Title: Protein abundance in human cells labelled K562, grown in complete medium (1 to 326 of 4895)

K562 is a human chronic myeloid leukemia cell line that grows in suspension. This sample is labelled as K562 cells cultured for 24 h in medium with the standard cysteine level and lysed whole for label-free data-independent proteomics, although the study's methods list only HEK293T, HeLa, HepG2, Jurkat and SKBR3 cells. It serves as a cysteine-replete reference in a study of cysteine-dependent protein degradation.

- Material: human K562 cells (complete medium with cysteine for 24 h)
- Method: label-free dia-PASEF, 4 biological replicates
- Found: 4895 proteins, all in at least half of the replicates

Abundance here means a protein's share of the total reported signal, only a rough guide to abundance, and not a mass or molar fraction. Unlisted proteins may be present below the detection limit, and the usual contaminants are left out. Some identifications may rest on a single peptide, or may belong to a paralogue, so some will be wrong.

Rank	Symbol	Name	Amount (%)	Found in
1	H1-4	Histone H1.4	1.4	4/4
2	PTMA	Prothymosin alpha	1.1	4/4
3	H2BC1	Histone H2B type 1-A	0.97	4/4
4	RPS27A	Ubiquitin-ribosomal protein eS31 fusion protein	0.91	4/4
5	TXN	Thioredoxin	0.85	4/4
6	H2AC21	Histone H2A type 2-B	0.83	4/4
7	STMN1	Stathmin	0.81	4/4
8	SET	Protein SET	0.77	4/4
9	TMSB4X	Thymosin beta-4	0.77	4/4
10	PPIA	Peptidyl-prolyl cis-trans isomerase A	0.76	4/4
11	NPM1	Nucleophosmin	0.72	4/4
12	HSPE1	10 kDa heat shock protein, mitochondrial	0.69	4/4
13	CALM1/CALM2/CALM3	Calmodulin-1	0.68	4/4
14	CFL1	Cofilin-1	0.67	4/4
15	SOD1	Superoxide dismutase [Cu-Zn]	0.64	4/4
16	RPLP2	Large ribosomal subunit protein P2	0.64	4/4
17	LGALS1	Galectin-1	0.61	4/4
18	H2AC4/H2AC11/H2AC7/…	Histone H2A type 1-B/E	0.61	4/4
19	HNRNPA2B1	Heterogeneous nuclear ribonucleoproteins A2/B1	0.61	4/4
20	TMSB10	Thymosin beta-10	0.6	4/4
21	RANBP1	Ran-specific GTPase-activating protein	0.56	4/4
22	TPI1	Triosephosphate isomerase	0.52	4/4
23	TPM3	Tropomyosin alpha-3 chain	0.52	4/4
24	VIM	Vimentin	0.51	4/4
25	ACTB	Actin, cytoplasmic 1	0.49	4/4
26	EEF1B2	Elongation factor 1-beta	0.48	4/4
27	EEF1D	Elongation factor 1-delta	0.47	4/4
28	PFN1	Profilin-1	0.47	4/4
29	SRSF3	Serine/arginine-rich splicing factor 3	0.47	4/4
30	TPM4	Tropomyosin alpha-4 chain	0.46	4/4
31	EIF5A	Eukaryotic translation initiation factor 5A-1	0.45	4/4
32	H2BC12/H2BC12L/H2BC5/…	Histone H2B type 1-K	0.45	4/4
33	RPLP1	Large ribosomal subunit protein P1	0.44	4/4
34	PSAP	Prosaposin	0.44	4/4
35	H1-5	Histone H1.5	0.43	4/4
36	HMGB1	High mobility group protein B1	0.43	4/4
37	RPS21	Small ribosomal subunit protein eS21	0.42	4/4
38	PARK7	Parkinson disease protein 7	0.42	4/4
39	NCL	Nucleolin	0.42	4/4
40	BANF1	Barrier-to-autointegration factor	0.42	4/4
41	TRAP1	Heat shock protein 75 kDa, mitochondrial	0.41	4/4
42	FUS	RNA-binding protein FUS	0.41	4/4
43	NASP	Nuclear autoantigenic sperm protein	0.4	4/4
44	YWHAE	14-3-3 protein epsilon	0.39	4/4
45	C1QBP	Complement component 1 Q subcomponent-binding protein, mitochondrial	0.39	4/4
46	HNRNPD	Heterogeneous nuclear ribonucleoprotein D0	0.38	4/4
47	SRSF1	Serine/arginine-rich splicing factor 1	0.38	4/4
48	STIP1	Stress-induced-phosphoprotein 1	0.38	4/4
49	HSP90AB1	Heat shock protein HSP 90-beta	0.38	4/4
50	RPS28	Small ribosomal subunit protein eS28	0.37	4/4
51	HSP90AA1	Heat shock protein HSP 90-alpha	0.36	4/4
52	ANP32A	Acidic leucine-rich nuclear phosphoprotein 32 family member A	0.36	4/4
53	HMGB3	High mobility group protein B3	0.35	4/4
54	SUMO2	Small ubiquitin-related modifier 2	0.35	4/4
55	MTPN	Myotrophin	0.34	4/4
56	PTGES3	Prostaglandin E synthase 3	0.33	4/4
57	UBE2L3	Ubiquitin-conjugating enzyme E2 L3	0.33	4/4
58	HMGA1	High mobility group protein HMG-I/HMG-Y	0.33	4/4
59	HNRNPDL	Heterogeneous nuclear ribonucleoprotein D-like	0.33	4/4
60	PRDX1	Peroxiredoxin-1	0.32	4/4
61	YBX1	Y-box-binding protein 1	0.32	4/4
62	RPS12	Small ribosomal subunit protein eS12	0.32	4/4
63	HSPA5	Endoplasmic reticulum chaperone BiP	0.31	4/4
64	NACA	Nascent polypeptide-associated complex subunit alpha, muscle-specific form	0.31	4/4
65	HSP90B1	Endoplasmin	0.3	4/4
66	HINT1	Adenosine 5'-monophosphoramidase HINT1	0.3	4/4
67	ALDOA	Fructose-bisphosphate aldolase A	0.28	4/4
68	TUBA4A	Tubulin alpha-4A chain	0.27	4/4
69	ANP32B	Acidic leucine-rich nuclear phosphoprotein 32 family member B	0.27	4/4
70	TUBA1C	Tubulin alpha-1C chain	0.27	4/4
71	AHNAK	Neuroblast differentiation-associated protein AHNAK	0.26	4/4
72	P4HB	Protein disulfide-isomerase	0.26	4/4
73	TUBB	Tubulin beta chain	0.26	4/4
74	ERH	Enhancer of rudimentary homolog	0.26	4/4
75	ENO1	Alpha-enolase	0.26	4/4
76	SRSF2	Serine/arginine-rich splicing factor 2	0.26	4/4
77	HNRNPA3	Heterogeneous nuclear ribonucleoprotein A3	0.26	4/4
78	CSTB	Cystatin-B	0.25	4/4
79	SERBP1	SERPINE1 mRNA-binding protein 1	0.25	4/4
80	HMGB2	High mobility group protein B2	0.25	4/4
81	KRT8	Keratin, type II cytoskeletal 8	0.25	4/4
82	SRSF6	Serine/arginine-rich splicing factor 6	0.25	4/4
83	CBX3	Chromobox protein homolog 3	0.24	4/4
84	EEF1A2	Elongation factor 1-alpha 2	0.24	4/4
85	CALR	Calreticulin	0.24	4/4
86	HSP90AB4P	Putative heat shock protein HSP 90-beta 4	0.24	4/4
87	GAPDH	Glyceraldehyde-3-phosphate dehydrogenase	0.24	4/4
88	HSPA8	Heat shock cognate 71 kDa protein	0.24	4/4
89	COX5B	Cytochrome c oxidase subunit 5B, mitochondrial	0.24	4/4
90	NDUFAB1	Acyl carrier protein, mitochondrial	0.24	4/4
91	LASP1	LIM and SH3 domain protein 1	0.23	4/4
92	LSM3	U6 snRNA-associated Sm-like protein LSm3	0.23	4/4
93	EIF1B	Eukaryotic translation initiation factor 1b	0.23	4/4
94	H4C1	Histone H4	0.23	4/4
95	RBBP7	Histone-binding protein RBBP7	0.22	4/4
96	TBCA	Tubulin-specific chaperone A	0.22	4/4
97	ACTA1	Actin, alpha skeletal muscle	0.21	4/4
98	EIF4H	Eukaryotic translation initiation factor 4H	0.21	4/4
99	TUBB6	Tubulin beta-6 chain	0.21	4/4
100	COX5A	Cytochrome c oxidase subunit 5A, mitochondrial	0.2	4/4
101	CALU	Calumenin	0.2	4/4
102	EWSR1	RNA-binding protein EWS	0.2	4/4
103	PAGE5	P antigen family member 5	0.2	4/4
104	UQCRH	Cytochrome b-c1 complex subunit 6, mitochondrial	0.2	4/4
105	FKBP1A	Peptidyl-prolyl cis-trans isomerase FKBP1A	0.2	4/4
106	HDGF	Hepatoma-derived growth factor	0.2	4/4
107	PRKCSH	Glucosidase 2 subunit beta	0.19	4/4
108	H3-7	Histone H3-7	0.19	4/4
109	CLIC1	Chloride intracellular channel protein 1	0.19	4/4
110	NAP1L1	Nucleosome assembly protein 1-like 1	0.19	4/4
111	CLNS1A	Methylosome subunit pICln	0.19	4/4
112	TAGLN2	Transgelin-2	0.19	4/4
113	DUT	Deoxyuridine 5'-triphosphate nucleotidohydrolase, mitochondrial	0.19	4/4
114	FAU	Ubiquitin-like FUBI-ribosomal protein eS30 fusion protein	0.19	4/4
115	HNRNPAB	Heterogeneous nuclear ribonucleoprotein A/B	0.19	4/4
116	CCT3	T-complex protein 1 subunit gamma	0.19	4/4
117	S100A11	Protein S100-A11	0.19	4/4
118	YWHAZ	14-3-3 protein zeta/delta	0.19	4/4
119	KHSRP	Far upstream element-binding protein 2	0.19	4/4
120	KRT19	Keratin, type I cytoskeletal 19	0.18	4/4
121	HSPB1	Heat shock protein beta-1	0.18	4/4
122	EEF1A1	Elongation factor 1-alpha 1	0.18	4/4
123	HNRNPA1L2	Heterogeneous nuclear ribonucleoprotein A1-like 2	0.18	4/4
124	H2BC26	Histone H2B type 3-B	0.18	4/4
125	TXNDC17	Thioredoxin domain-containing protein 17	0.18	4/4
126	MRPL12	Large ribosomal subunit protein bL12m	0.18	4/4
127	H1-2	Histone H1.2	0.18	4/4
128	NAP1L4	Nucleosome assembly protein 1-like 4	0.18	4/4
129	PRDX5	Peroxiredoxin-5, mitochondrial	0.18	4/4
130	ST13	Hsc70-interacting protein	0.17	4/4
131	SARNP	SAP domain-containing ribonucleoprotein	0.17	4/4
132	RPS19	Small ribosomal subunit protein eS19	0.17	4/4
133	MYL4	Myosin light chain 4	0.17	4/4
134	PFDN6	Prefoldin subunit 6	0.17	4/4
135	RBBP4	Histone-binding protein RBBP4	0.17	4/4
136	LDHA	L-lactate dehydrogenase A chain	0.16	4/4
137	RAD23B	UV excision repair protein RAD23 homolog B	0.16	4/4
138	ATP5F1D	ATP synthase F(1) complex subunit delta, mitochondrial	0.16	4/4
139	MIF	Macrophage migration inhibitory factor	0.16	4/4
140	TUBB4A	Tubulin beta-4A chain	0.16	4/4
141	ALYREF	THO complex subunit 4	0.16	4/4
142	SKP1	S-phase kinase-associated protein 1	0.16	4/4
143	RPL39/RPL39P5	Large ribosomal subunit protein eL39	0.16	4/4
144	RPL23A	Large ribosomal subunit protein uL23	0.16	4/4
145	NME1	Nucleoside diphosphate kinase A	0.16	4/4
146	CRKL	Crk-like protein	0.16	4/4
147	FUBP1	Far upstream element-binding protein 1	0.15	4/4
148	SRSF7	Serine/arginine-rich splicing factor 7	0.15	4/4
149	ANP32E	Acidic leucine-rich nuclear phosphoprotein 32 family member E	0.15	4/4
150	SKA3	Spindle and kinetochore-associated protein 3	0.15	4/4
151	GAGE1	G antigen 1	0.15	4/4
152	HSP90AB2P	Putative heat shock protein HSP 90-beta 2	0.15	4/4
153	HNRNPF	Heterogeneous nuclear ribonucleoprotein F	0.15	4/4
154	DBI	Acyl-CoA-binding protein	0.14	4/4
155	PFDN2	Prefoldin subunit 2	0.14	4/4
156	MAP4	Microtubule-associated protein 4	0.14	4/4
157	PDLIM1	PDZ and LIM domain protein 1	0.14	4/4
158	CBX5	Chromobox protein homolog 5	0.14	4/4
159	VAPA	Vesicle-associated membrane protein-associated protein A	0.14	4/4
160	PDAP1	28 kDa heat- and acid-stable phosphoprotein	0.14	4/4
161	LDHB	L-lactate dehydrogenase B chain	0.14	4/4
162	RPL24	Large ribosomal subunit protein eL24	0.14	4/4
163	COX6B1	Cytochrome c oxidase subunit 6B1	0.13	4/4
164	CLTA	Clathrin light chain A	0.13	4/4
165	PRDX2	Peroxiredoxin-2	0.13	4/4
166	MYL6B	Myosin light chain 6B	0.13	4/4
167	PTMS	Parathymosin	0.13	4/4
168	SNCG	Gamma-synuclein	0.13	4/4
169	RPS25	Small ribosomal subunit protein eS25	0.13	4/4
170	TPT1	Translationally-controlled tumor protein	0.13	4/4
171	SRSF9	Serine/arginine-rich splicing factor 9	0.13	4/4
172	SH3BGRL3	SH3 domain-binding glutamic acid-rich-like protein 3	0.13	4/4
173	RBM8A	RNA-binding protein 8A	0.13	4/4
174	PDIA3	Protein disulfide-isomerase A3	0.13	4/4
175	MYL6	Myosin light polypeptide 6	0.13	4/4
176	RPL29	Large ribosomal subunit protein eL29	0.13	4/4
177	SNRPC	U1 small nuclear ribonucleoprotein C	0.13	4/4
178	RAD23A	UV excision repair protein RAD23 homolog A	0.13	4/4
179	ATP5IF1	ATPase inhibitor, mitochondrial	0.13	4/4
180	HSPA9	Stress-70 protein, mitochondrial	0.12	4/4
181	EIF1	Eukaryotic translation initiation factor 1	0.12	4/4
182	LSM8	U6 snRNA-associated Sm-like protein LSm8	0.12	4/4
183	HNRNPC	Heterogeneous nuclear ribonucleoproteins C1/C2	0.12	4/4
184	EIF6	Eukaryotic translation initiation factor 6	0.12	4/4
185	GLO1	Lactoylglutathione lyase	0.11	4/4
186	LSM7	U6 snRNA-associated Sm-like protein LSm7	0.11	4/4
187	TAF15	TATA-binding protein-associated factor 2N	0.11	4/4
188	UQCRFS1	Cytochrome b-c1 complex subunit Rieske, mitochondrial	0.11	4/4
189	RPL31	Large ribosomal subunit protein eL31	0.11	4/4
190	ERP29	Endoplasmic reticulum resident protein 29	0.11	4/4
191	PEBP1	Phosphatidylethanolamine-binding protein 1	0.11	4/4
192	SRP9	Signal recognition particle 9 kDa protein	0.11	4/4
193	DPY30	Protein dpy-30 homolog	0.11	4/4
194	ATP5PF	ATP synthase peripheral stalk subunit F6, mitochondrial	0.11	4/4
195	SH3BGRL	Adapter SH3BGRL	0.11	4/4
196	PPA1	Inorganic pyrophosphatase	0.11	4/4
197	ATP5PD	ATP synthase peripheral stalk subunit d, mitochondrial	0.11	4/4
198	HSPD1	60 kDa heat shock protein, mitochondrial	0.11	4/4
199	JPT2	Jupiter microtubule associated homolog 2	0.11	4/4
200	CHCHD2	Coiled-coil-helix-coiled-coil-helix domain-containing protein 2	0.11	4/4
201	YWHAG	14-3-3 protein gamma	0.1	4/4
202	CMPK1	UMP-CMP kinase	0.1	4/4
203	CNPY2	Protein canopy homolog 2	0.1	4/4
204	GSTP1	Glutathione S-transferase P	0.1	4/4
205	BOLA2	BolA-like protein 2	0.1	4/4
206	PDCD5	Programmed cell death protein 5	0.1	4/4
207	RPL36A	Large ribosomal subunit protein eL42	0.1	4/4
208	HSPA1A/HSPA1B	Heat shock 70 kDa protein 1A	0.1	4/4
209	YWHAB	14-3-3 protein beta/alpha	0.1	4/4
210	AHCY	Adenosylhomocysteinase	0.098	4/4
211	PCMT1	Protein-L-isoaspartate(D-aspartate) O-methyltransferase	0.097	4/4
212	UBQLN4	Ubiquilin-4	0.097	4/4
213	PCBP1	Poly(rC)-binding protein 1	0.096	4/4
214	TRIM28	Transcription intermediary factor 1-beta	0.096	4/4
215	SAFB2	Scaffold attachment factor B2	0.095	4/4
216	PRDX6	Peroxiredoxin-6	0.093	4/4
217	EIF4B	Eukaryotic translation initiation factor 4B	0.093	4/4
218	GSS	Glutathione synthetase	0.092	4/4
219	PKM	Pyruvate kinase PKM	0.092	4/4
220	MDH2	Malate dehydrogenase, mitochondrial	0.091	4/4
221	RAN	GTP-binding nuclear protein Ran	0.091	4/4
222	HNRNPK	Heterogeneous nuclear ribonucleoprotein K	0.091	4/4
223	PSMD4	26S proteasome non-ATPase regulatory subunit 4	0.091	4/4
224	PCNP	PEST proteolytic signal-containing nuclear protein	0.091	4/4
225	CDV3	Protein CDV3 homolog	0.091	4/4
226	RPL34	Large ribosomal subunit protein eL34	0.09	4/4
227	TXNDC12	Thioredoxin domain-containing protein 12	0.09	4/4
228	TIMM13	Mitochondrial import inner membrane translocase subunit Tim13	0.09	4/4
229	HNRNPM	Heterogeneous nuclear ribonucleoprotein M	0.09	4/4
230	CNBP	CCHC-type zinc finger nucleic acid binding protein	0.09	4/4
231	RPL17	Large ribosomal subunit protein uL22	0.089	4/4
232	TPD52L2	Tumor protein D54	0.089	4/4
233	DENR	Density-regulated protein	0.089	4/4
234	CAPRIN1	Caprin-1	0.089	4/4
235	LMNB1	Lamin-B1	0.089	4/4
236	SGTA	Small glutamine-rich tetratricopeptide repeat-containing protein alpha	0.088	4/4
237	TMPO	Lamina-associated polypeptide 2, isoform alpha	0.088	4/4
238	MYL12B/MYL12A	Myosin regulatory light chain 12B	0.088	4/4
239	HEMGN	Hemogen	0.087	4/4
240	ANXA2	Annexin A2	0.087	4/4
241	H2AZ1/H2AZ2	Histone H2A.Z	0.086	4/4
242	CUTA	Protein CutA	0.086	4/4
243	NEDD8	Ubiquitin-like protein NEDD8	0.085	4/4
244	BTF3	Transcription factor BTF3	0.085	4/4
245	PPA2	Inorganic pyrophosphatase 2, mitochondrial	0.085	4/4
246	GSKIP	GSK3B-interacting protein	0.085	4/4
247	PPM1G	Protein phosphatase 1G	0.084	4/4
248	DAP	Death-associated protein 1	0.082	4/4
249	SUB1	Activated RNA polymerase II transcriptional coactivator p15	0.082	4/4
250	EIF3J	Eukaryotic translation initiation factor 3 subunit J	0.081	4/4
251	TUBB4B	Tubulin beta-4B chain	0.08	4/4
252	LARP1	La-related protein 1	0.08	4/4
253	LZIC	Protein LZIC	0.079	4/4
254	NHP2	H/ACA ribonucleoprotein complex subunit 2	0.079	4/4
255	TTC1	Tetratricopeptide repeat protein 1	0.079	4/4
256	NUCKS1	Nuclear ubiquitous casein and cyclin-dependent kinase substrate 1	0.079	4/4
257	BLVRB	Flavin reductase (NADPH)	0.078	4/4
258	RBMX	RNA-binding motif protein, X chromosome	0.078	4/4
259	ENSA	Alpha-endosulfine	0.077	4/4
260	TALDO1	Transaldolase	0.077	4/4
261	RTN4	Reticulon-4	0.077	4/4
262	NHERF1	Na(+)/H(+) exchange regulatory cofactor NHE-RF1	0.076	4/4
263	AK2	Adenylate kinase 2, mitochondrial	0.075	4/4
264	MAPK1IP1L	MAPK-interacting and spindle-stabilizing protein-like	0.075	4/4
265	SF3B2	Splicing factor 3B subunit 2	0.075	4/4
266	CCT8	T-complex protein 1 subunit theta	0.075	4/4
267	GTSF1	Gametocyte-specific factor 1	0.075	4/4
268	CTTN	Src substrate cortactin	0.075	4/4
269	ATOX1	Copper transport protein ATOX1	0.074	4/4
270	ANXA1	Annexin A1	0.074	4/4
271	ELOB	Elongin-B	0.074	4/4
272	CARHSP1	Calcium-regulated heat-stable protein 1	0.074	4/4
273	PLIN3	Perilipin-3	0.074	4/4
274	EEF2	Elongation factor 2	0.074	4/4
275	FKBP3	Peptidyl-prolyl cis-trans isomerase FKBP3	0.073	4/4
276	PFDN1	Prefoldin subunit 1	0.072	4/4
277	H3C1/H3-3A/H3-4/…	Histone H3.1	0.072	4/4
278	UVRAG	UV radiation resistance-associated gene protein	0.072	2/4
279	EDF1	Endothelial differentiation-related factor 1	0.072	4/4
280	NPM3	Nucleoplasmin-3	0.072	4/4
281	PGK1	Phosphoglycerate kinase 1	0.072	4/4
282	PABPN1	Polyadenylate-binding protein 2	0.072	4/4
283	CYCS	Cytochrome c	0.07	4/4
284	LMNA	Prelamin-A/C	0.069	4/4
285	FHL3	Four and a half LIM domains protein 3	0.068	4/4
286	LSM5	U6 snRNA-associated Sm-like protein LSm5	0.068	4/4
287	PFDN4	Prefoldin subunit 4	0.068	4/4
288	GCSH	Glycine cleavage system H protein, mitochondrial	0.068	4/4
289	SMAP	Small acidic protein	0.068	4/4
290	PSMA5	Proteasome subunit alpha type-5	0.068	4/4
291	ACP1	Low molecular weight phosphotyrosine protein phosphatase	0.068	4/4
292	SNAP29	Synaptosomal-associated protein 29	0.067	4/4
293	VCL	Vinculin	0.067	4/4
294	FABP5	Fatty acid-binding protein 5	0.067	4/4
295	SAFB	Scaffold attachment factor B1	0.067	4/4
296	ENY2	Transcription and mRNA export factor ENY2	0.066	4/4
297	CIRBP	Cold-inducible RNA-binding protein	0.066	4/4
298	C11orf98	Uncharacterized protein C11orf98	0.066	4/4
299	PAFAH1B2	Platelet-activating factor acetylhydrolase IB subunit alpha2	0.066	4/4
300	H1-3	Histone H1.3	0.066	4/4
301	ITGA5	Integrin alpha-5	0.065	4/4
302	PSMD9	26S proteasome non-ATPase regulatory subunit 9	0.065	4/4
303	YWHAQ	14-3-3 protein theta	0.064	4/4
304	PCBP2	Poly(rC)-binding protein 2	0.064	4/4
305	RBM3	RNA-binding protein 3	0.064	4/4
306	RPSA	Small ribosomal subunit protein uS2	0.064	4/4
307	UAP1	UDP-N-acetylhexosamine pyrophosphorylase	0.064	4/4
308	HMGN1	Non-histone chromosomal protein HMG-14	0.063	4/4
309	ESYT1	Extended synaptotagmin-1	0.063	4/4
310	LAMP2	Lysosome-associated membrane glycoprotein 2	0.063	4/4
311	UBXN1	UBX domain-containing protein 1	0.063	4/4
312	TXNDC5	Thioredoxin domain-containing protein 5	0.063	4/4
313	PQBP1	Polyglutamine-binding protein 1	0.063	4/4
314	KRT18	Keratin, type I cytoskeletal 18	0.063	4/4
315	EIF4EBP1	Eukaryotic translation initiation factor 4E-binding protein 1	0.062	4/4
316	TIMM9	Mitochondrial import inner membrane translocase subunit Tim9	0.062	4/4
317	SF1	Splicing factor 1	0.062	4/4
318	SNRPGP15/SNRPG	Putative small nuclear ribonucleoprotein G-like protein 15	0.062	4/4
319	LUC7L2	Putative RNA-binding protein Luc7-like 2	0.062	4/4
320	UBQLN1	Ubiquilin-1	0.062	4/4
321	POLE3	DNA polymerase epsilon subunit 3	0.061	4/4
322	HNRNPA0	Heterogeneous nuclear ribonucleoprotein A0	0.061	4/4
323	SDF2L1	Stromal cell-derived factor 2-like protein 1	0.061	4/4
324	LDHAL6B	L-lactate dehydrogenase A-like 6B	0.061	3/4
325	TRA2B	Transformer-2 protein homolog beta	0.061	4/4
326	DCTPP1	dCTP pyrophosphatase 1	0.061	4/4

Histones, prothymosin alpha, thioredoxin, stathmin, cyclophilin A and nucleophosmin are among the most abundant proteins, typical of a rapidly dividing cell line. Hemoglobins, which K562 cells typically make in quantity, do not appear among the top-ranked proteins. Together with the absence of K562 from the study's described cell lines, this leaves the identity of the sample uncertain.